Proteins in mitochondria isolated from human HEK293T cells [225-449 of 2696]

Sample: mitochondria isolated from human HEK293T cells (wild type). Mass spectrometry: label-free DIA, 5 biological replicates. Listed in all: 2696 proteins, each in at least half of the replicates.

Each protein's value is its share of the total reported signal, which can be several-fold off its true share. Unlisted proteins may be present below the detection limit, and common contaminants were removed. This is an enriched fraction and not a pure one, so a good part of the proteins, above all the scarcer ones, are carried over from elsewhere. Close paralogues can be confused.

Large ribosomal subunit protein P1 (RPLP1): 1000 ppm; Mitochondrial disaggregase (CLPB): 1000 ppm; Leucine--tRNA ligase, mitochondrial (LARS2): 990 ppm; Protein transport protein Sec61 subunit beta (SEC61B): 990 ppm; Large ribosomal subunit protein eL22 (RPL22): 980 ppm; Glutaryl-CoA dehydrogenase, mitochondrial (GCDH): 980 ppm; Small ribosomal subunit protein bS16m (MRPS16): 980 ppm; Small ribosomal subunit protein uS2m (MRPS2): 980 ppm; Mitochondrial import receptor subunit TOM6 homolog (TOMM6): 980 ppm; Large ribosomal subunit protein mL39 (MRPL39): 970 ppm; Nucleoside diphosphate kinase B (NME2): 970 ppm; NFU1 iron-sulfur cluster scaffold homolog, mitochondrial (NFU1): 970 ppm; Ras-related protein Rab-11B (RAB11B): 960 ppm; NADH dehydrogenase [ubiquinone] 1 beta subcomplex subunit 3 (NDUFB3): 960 ppm; Large ribosomal subunit protein mL66 (MRPS18A): 960 ppm; Mitochondrial glutamate carrier 1 (SLC25A22): 950 ppm; NADH dehydrogenase [ubiquinone] 1 beta subcomplex subunit 9 (NDUFB9): 950 ppm; Ras-related protein Rab-7a (RAB7A): 940 ppm; Acyl carrier protein, mitochondrial (NDUFAB1): 940 ppm; Succinate--CoA ligase [ADP-forming] subunit beta, mitochondrial (SUCLA2): 940 ppm; Large ribosomal subunit protein uL4m (MRPL4): 940 ppm; Large ribosomal subunit protein uL23m (MRPL23): 940 ppm; Small ribosomal subunit protein mS22 (MRPS22): 930 ppm; Cytosol aminopeptidase (LAP3): 930 ppm; Succinate--CoA ligase [GDP-forming] subunit beta, mitochondrial (SUCLG2): 930 ppm; Mitochondrial import inner membrane translocase subunit Tim17-B (TIMM17B): 930 ppm; Small ribosomal subunit protein mS29 (DAP3): 930 ppm; Glutathione S-transferase kappa 1 (GSTK1): 920 ppm.
Delta(3,5)-Delta(2,4)-dienoyl-CoA isomerase, mitochondrial (ECH1): 920 ppm; Holocytochrome c-type synthase (HCCS): 920 ppm; Succinate-semialdehyde dehydrogenase, mitochondrial (ALDH5A1): 920 ppm; Large ribosomal subunit protein mL50 (MRPL50): 910 ppm; Cytochrome b5 type B (CYB5B): 910 ppm; Heat shock-related 70 kDa protein 2 (HSPA2): 910 ppm; Haloacid dehalogenase-like hydrolase domain-containing 5 (HDHD5): 910 ppm; Small ribosomal subunit protein mS39 (PTCD3): 910 ppm; NAD(P) transhydrogenase, mitochondrial (NNT): 900 ppm; Apoptosis regulator BAX (BAX): 900 ppm; Tubulin beta chain (TUBB): 900 ppm; Isocitrate dehydrogenase [NAD] subunit beta, mitochondrial (IDH3B): 880 ppm; G-rich sequence factor 1 (GRSF1): 880 ppm; Diablo IAP-binding mitochondrial protein (DIABLO): 880 ppm; OCIA domain-containing protein 1 (OCIAD1): 880 ppm; Cytochrome c oxidase assembly factor 3 homolog, mitochondrial (COA3): 880 ppm; Cytochrome b-c1 complex subunit Rieske, mitochondrial (UQCRFS1): 880 ppm; Small ribosomal subunit protein uS5m (MRPS5): 870 ppm; Reticulon-4 (RTN4): 860 ppm; BOS complex subunit NOMO3 (NOMO3): 860 ppm; Alpha-aminoadipic semialdehyde dehydrogenase (ALDH7A1): 860 ppm; ATP-dependent zinc metalloprotease YME1L1 (YME1L1): 860 ppm; Transmembrane protein 126A (TMEM126A): 860 ppm; Dolichyl-diphosphooligosaccharide--protein glycosyltransferase subunit 2 (RPN2): 860 ppm; Calumenin (CALU): 860 ppm; L-xylulose reductase (DCXR): 850 ppm; Inactive hydroxysteroid dehydrogenase-like protein 1 (HSDL1): 850 ppm; Small ribosomal subunit protein uS15m (MRPS15): 850 ppm.
Transmembrane emp24 domain-containing protein 9 (TMED9): 850 ppm; Heterogeneous nuclear ribonucleoproteins C1/C2 (HNRNPC): 850 ppm; Large ribosomal subunit protein uL13m (MRPL13): 850 ppm; Presequence protease, mitochondrial (PITRM1): 840 ppm; NADH dehydrogenase [ubiquinone] 1 subunit C2 (NDUFC2): 840 ppm; Sarcoplasmic/endoplasmic reticulum calcium ATPase 2 (ATP2A2): 840 ppm; Protein transport protein Sec61 subunit gamma (SEC61G): 840 ppm; Very-long-chain 3-oxoacyl-CoA reductase (HSD17B12): 840 ppm; Large ribosomal subunit protein mL38 (MRPL38): 840 ppm; Alternative protein MKKS (MKKS): 840 ppm; Mitochondrial import inner membrane translocase subunit Tim8 A (TIMM8A): 840 ppm; Signal recognition particle 14 kDa protein (SRP14): 840 ppm; Methylcrotonoyl-CoA carboxylase beta chain, mitochondrial (MCCC2): 830 ppm; Small ribosomal subunit protein mS31 (MRPS31): 830 ppm; Large ribosomal subunit protein bL27m (MRPL27): 830 ppm; ATP-binding cassette sub-family D member 3 (ABCD3): 830 ppm; FAS-associated factor 2 (FAF2): 830 ppm; Mitochondrial pyruvate carrier 2 (MPC2): 820 ppm; Acyl-coenzyme A thioesterase 1 (ACOT1): 820 ppm; Large ribosomal subunit protein uL22m (MRPL22): 820 ppm; Vesicle-associated membrane protein-associated protein A (VAPA): 810 ppm; NADH dehydrogenase [ubiquinone] iron-sulfur protein 4, mitochondrial (NDUFS4): 810 ppm; Metaxin-2 (MTX2): 810 ppm; Heterogeneous nuclear ribonucleoprotein A1 (HNRNPA1): 810 ppm; Synaptic vesicle membrane protein VAT-1 homolog (VAT1): 810 ppm; Very-long-chain enoyl-CoA reductase (TECR): 810 ppm; Corrinoid adenosyltransferase MMAB (MMAB): 810 ppm; Neutral amino acid transporter B(0) (SLC1A5): 800 ppm.
Mitochondrial inner membrane m-AAA protease component AFG3L2 (AFG3L2): 800 ppm; Large ribosomal subunit protein uL24 (RPL26): 800 ppm; Mitochondrial dicarboxylate carrier (SLC25A10): 800 ppm; Protein FAM136A (FAM136A): 790 ppm; Histone H2A.Z (H2AZ1): 790 ppm; Large ribosomal subunit protein eL13 (RPL13): 780 ppm; Serine--tRNA ligase, mitochondrial (SARS2): 780 ppm; Large ribosomal subunit protein uL1m (MRPL1): 780 ppm; Protein SCO1 homolog, mitochondrial (SCO1): 780 ppm; Large ribosomal subunit protein uL3m (MRPL3): 780 ppm; Asparaginyl-tRNA synthetase (NARS2): 780 ppm; Large ribosomal subunit protein uL2m (MRPL2): 780 ppm; Mitochondrial genome maintenance exonuclease 1 (MGME1): 780 ppm; Ras-related protein Rab-5C (RAB5C): 780 ppm; Membrane-associated progesterone receptor component 2 (PGRMC2): 770 ppm; 2',5'-phosphodiesterase 12 (PDE12): 770 ppm; Elongation factor 1-alpha 1 (EEF1A1): 770 ppm; Phosphoenolpyruvate carboxykinase [GTP], mitochondrial (PCK2): 770 ppm; FAST kinase domain-containing protein 4 (TBRG4): 770 ppm; Large ribosomal subunit protein mL43 (MRPL43): 770 ppm; DnaJ homolog subfamily C member 11 (DNAJC11): 770 ppm; Threonine--tRNA ligase, mitochondrial (TARS2): 770 ppm; Small ribosomal subunit protein uS3m (MRPS24): 770 ppm; Peroxisomal multifunctional enzyme type 2 (HSD17B4): 760 ppm; ATP-dependent RNA helicase SUPV3L1, mitochondrial (SUPV3L1): 760 ppm; Small ribosomal subunit protein mS25 (MRPS25): 760 ppm; ATP-dependent RNA helicase DDX3X (DDX3X): 750 ppm; Small ribosomal subunit protein mS35 (MRPS35): 750 ppm.
Small ribosomal subunit protein uS7m (MRPS7): 750 ppm; Large ribosomal subunit protein mL48 (MRPL48): 750 ppm; Large ribosomal subunit protein bL9m (MRPL9): 740 ppm; Large ribosomal subunit protein eL6 (RPL6): 740 ppm; 4-trimethylaminobutyraldehyde dehydrogenase (ALDH9A1): 740 ppm; Small ribosomal subunit protein uS11m (MRPS11): 730 ppm; Heterogeneous nuclear ribonucleoprotein U (HNRNPU): 730 ppm; 2-oxoglutarate dehydrogenase complex component E1 (OGDH): 730 ppm; Mitochondrial-processing peptidase subunit alpha (PMPCA): 730 ppm; Adenylate kinase 4, mitochondrial (AK4): 730 ppm; Cytochrome b-c1 complex subunit 9 (UQCR10): 730 ppm; ATP-dependent clpX-like chaperone, mitochondrial (CLPX): 720 ppm; Ubiquitin-like FUBI-ribosomal protein eS30 fusion protein (FAU): 720 ppm; Large ribosomal subunit protein mL49 (MRPL49): 720 ppm; Peptidyl-prolyl cis-trans isomerase A (PPIA): 720 ppm; Methylmalonate-semialdehyde/malonate-semialdehyde dehydrogenase [acylating], mitochondrial (ALDH6A1): 720 ppm; Serine/arginine-rich splicing factor 3 (SRSF3): 720 ppm; Protein FMC1 homolog (FMC1): 720 ppm; Iron-sulfur cluster assembly factor IBA57, mitochondrial (IBA57): 720 ppm; Translocon-associated protein subunit delta (SSR4): 710 ppm; Glycerol-3-phosphate dehydrogenase, mitochondrial (GPD2): 710 ppm; Small ribosomal subunit protein bS6m (MRPS6): 710 ppm; NADH-ubiquinone oxidoreductase chain 1 (MT-ND1): 710 ppm; Large ribosomal subunit protein uL5 (RPL11): 710 ppm; Large ribosomal subunit protein mL42 (MRPL42): 700 ppm; Ras-related protein Ral-A (RALA): 700 ppm; Large ribosomal subunit protein uL15 (RPL27A): 700 ppm; Dimethyladenosine transferase 1, mitochondrial (TFB1M): 700 ppm.
Translocon-associated protein subunit gamma (SSR3): 700 ppm; Thioredoxin-related transmembrane protein 1 (TMX1): 700 ppm; Nucleophosmin (NPM1): 700 ppm; Amino acid transporter heavy chain SLC3A2 (SLC3A2): 690 ppm; Large ribosomal subunit protein mL45 (MRPL45): 690 ppm; Large ribosomal subunit protein mL44 (MRPL44): 690 ppm; Transmembrane protein 33 (TMEM33): 690 ppm; Large ribosomal subunit protein uL29m (MRPL47): 690 ppm; Large ribosomal subunit protein uL16m (MRPL16): 690 ppm; 3-beta-hydroxysteroid-Delta(8),Delta(7)-isomerase (EBP): 690 ppm; Mitochondrial import inner membrane translocase subunit TIM16 (PAM16): 690 ppm; NADH-cytochrome b5 reductase 1 (CYB5R1): 690 ppm; Transitional endoplasmic reticulum ATPase (VCP): 690 ppm; Erlin-2 (ERLIN2): 690 ppm; Mitochondrial potassium channel (CCDC51): 690 ppm; NADH dehydrogenase [ubiquinone] iron-sulfur protein 6, mitochondrial (NDUFS6): 690 ppm; Palmitoyl-protein thioesterase ABHD10, mitochondrial (ABHD10): 680 ppm; Delta(14)-sterol reductase LBR (LBR): 680 ppm; Complex I assembly factor ACAD9, mitochondrial (ACAD9): 680 ppm; Large ribosomal subunit protein uL11m (MRPL11): 680 ppm; Ras-related protein Rab-10 (RAB10): 680 ppm; Succinate--CoA ligase [ADP/GDP-forming] subunit alpha, mitochondrial (SUCLG1): 680 ppm; Carnitine O-palmitoyltransferase 2, mitochondrial (CPT2): 670 ppm; Actin, alpha cardiac muscle 1 (ACTC1): 670 ppm; Synaptojanin-2-binding protein (SYNJ2BP): 670 ppm; GTP:AMP phosphotransferase AK3, mitochondrial (AK3): 670 ppm; PRA1 family protein 3 (ARL6IP5): 670 ppm; Calcium load-activated calcium channel (TMCO1): 670 ppm.
Large ribosomal subunit protein uL4 (RPL4): 660 ppm; Sodium/potassium-transporting ATPase subunit alpha-1 (ATP1A1): 650 ppm; Adenosine 5'-monophosphoramidase HINT2 (HINT2): 650 ppm; HIG1 domain family member 2A, mitochondrial (HIGD2A): 650 ppm; Large ribosomal subunit protein eL27 (RPL27): 650 ppm; Polymerase delta-interacting protein 2 (POLDIP2): 650 ppm; Iron-sulfur clusters transporter ABCB7, mitochondrial (ABCB7): 650 ppm; Large ribosomal subunit protein mL65 (MRPS30): 650 ppm; Transmembrane protein 11, mitochondrial (TMEM11): 650 ppm; MICOS complex subunit MIC27 (APOOL): 650 ppm; Transmembrane emp24 domain-containing protein 10 (TMED10): 650 ppm; Guanine nucleotide-binding protein G(i) subunit alpha-3 (GNAI3): 640 ppm; ATP synthase F(0) complex subunit k, mitochondrial (ATP5MK): 640 ppm; Signal recognition particle 9 kDa protein (SRP9): 640 ppm; Dolichyl-diphosphooligosaccharide--protein glycosyltransferase subunit STT3A (STT3A): 640 ppm; Pyrroline-5-carboxylate reductase 1, mitochondrial (PYCR1): 640 ppm; Alanine--tRNA ligase, mitochondrial (AARS2): 630 ppm; Enoyl-CoA delta isomerase 2 (ECI2): 630 ppm; Transmembrane protein 65 (TMEM65): 630 ppm; Dynamin-like GTPase OPA1, mitochondrial (OPA1): 630 ppm; Thioredoxin domain-containing protein 5 (TXNDC5): 630 ppm; Vesicle-trafficking protein SEC22b (SEC22B): 630 ppm; Large ribosomal subunit protein bL28m (MRPL28): 630 ppm; Nucleolin (NCL): 630 ppm; Large ribosomal subunit protein uL30 (RPL7): 630 ppm; Phosphatidate cytidylyltransferase, mitochondrial (TAMM41): 630 ppm; Mitochondrial import inner membrane translocase subunit Tim9 (TIMM9): 630 ppm; Prothymosin alpha (PTMA): 630 ppm.
NADH dehydrogenase [ubiquinone] 1 alpha subcomplex assembly factor 4 (NDUFAF4): 620 ppm; Macrophage migration inhibitory factor (MIF): 620 ppm; Cytoskeleton-associated protein 4 (CKAP4): 620 ppm; Serpin H1 (SERPINH1): 620 ppm; ATP synthase mitochondrial F1 complex assembly factor 1 (ATPAF1): 620 ppm; Glyceraldehyde-3-phosphate dehydrogenase (GAPDH): 620 ppm; Small ribosomal subunit protein mS33 (MRPS33): 620 ppm; Large ribosomal subunit protein bL34m (MRPL34): 610 ppm; Small ribosomal subunit protein eS25 (RPS25): 610 ppm; Hexokinase-1 (HK1): 610 ppm; Optic atrophy 3 protein (OPA3): 610 ppm; 2-amino-3-ketobutyrate coenzyme A ligase, mitochondrial (GCAT): 610 ppm; Acyl-coenzyme A thioesterase 9, mitochondrial (ACOT9): 610 ppm; Dolichol-phosphate mannosyltransferase subunit 1 (DPM1): 610 ppm; Regulator of microtubule dynamics protein 3 (RMDN3): 610 ppm; NADH dehydrogenase [ubiquinone] 1 beta subcomplex subunit 2, mitochondrial (NDUFB2): 600 ppm; Atypical kinase COQ8A, mitochondrial (COQ8A): 600 ppm; Polyadenylate-binding protein 1 (PABPC1): 600 ppm; Hydroxysteroid dehydrogenase-like protein 2 (HSDL2): 590 ppm; Mitochondrial import receptor subunit TOM7 homolog (TOMM7): 590 ppm; Acyl-coenzyme A thioesterase 13 (ACOT13): 590 ppm; Parkinson disease protein 7 (PARK7): 590 ppm; Sterol carrier protein 2 (SCP2): 590 ppm; NADH dehydrogenase [ubiquinone] 1 alpha subcomplex subunit 6 (NDUFA6): 590 ppm; Mitochondrial carrier homolog 1 (MTCH1): 590 ppm; CDGSH iron-sulfur domain-containing protein 2 (CISD2): 580 ppm; Small ribosomal subunit protein uS13 (RPS18): 580 ppm; Probable ATP-dependent RNA helicase DDX5 (DDX5): 580 ppm.
Isochorismatase domain-containing protein 2 (ISOC2): 580 ppm.